**GPI, Glucose-6-phosphate isomerase, Canis lupus**

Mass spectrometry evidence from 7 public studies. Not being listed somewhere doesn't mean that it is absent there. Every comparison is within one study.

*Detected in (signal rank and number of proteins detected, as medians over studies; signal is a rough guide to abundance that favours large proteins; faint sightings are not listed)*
* endothelial colony-forming cells | #200 of 7200 (1 study)
* mammary tumor | #280 of 2000 (1 study)
* SI-6 cells (Canis lupus familiaris with Influenza A virus) | #320 of 1300 (1 study)
* MDCK cells (Canis lupus familiaris with Influenza A virus) | #370 of 1300 (1 study)
* cerebrospinal fluid | #660 of 1000 (1 study)

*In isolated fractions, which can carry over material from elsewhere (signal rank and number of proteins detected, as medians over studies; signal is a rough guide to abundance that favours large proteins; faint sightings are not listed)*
* adipose-derived mesenchymal stem cells, culture medium | #82 of 580 (2 studies, 76 to 88)
* proximal colon, mucus | #270 of 3200 (1 study)
* cecum, mucus | #250 of 2700 (1 study)
* jejunum, mucus | #290 of 3500 (1 study)
* distal colon, mucus | #320 of 3600 (1 study)
* duodenum, mucus | #360 of 3300 (1 study)
* ileum, mucus | #370 of 3100 (1 study)
* cerebrospinal fluid, extracellular vesicles | #280 of 1300 (1 study)

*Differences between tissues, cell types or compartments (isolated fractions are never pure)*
* SEC fraction 3 (EV-enriched) vs intact CSF [pooled cerebrospinal fluid from dogs]: 9.5-fold higher (n=3)
* SEC fraction 3 vs SEC fraction 4 [pooled cerebrospinal fluid from dogs]: 4.8-fold higher (n=3)
* SEC fraction 3 vs SEC fraction 5 [pooled cerebrospinal fluid from dogs]: 13-fold higher (n=3)